Xenopus laevis 40S ribosomal protein S23 (rps23.S)

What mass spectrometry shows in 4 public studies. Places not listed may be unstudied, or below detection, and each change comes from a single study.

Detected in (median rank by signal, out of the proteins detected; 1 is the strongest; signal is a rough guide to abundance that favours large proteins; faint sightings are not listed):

- oocytes — #150 of 5100 (1 study)
- animal cap blastomeres — #98 of 740 (1 study)
- D11 blastomere — #160 of 430 (1 study)

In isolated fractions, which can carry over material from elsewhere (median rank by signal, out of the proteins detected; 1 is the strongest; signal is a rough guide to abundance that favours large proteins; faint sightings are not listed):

- D11 blastomere, aspirated subcellular portion — #150 of 1200 (1 study)
- egg extract, sucrose gradient fraction — #290 of 2000 (1 study)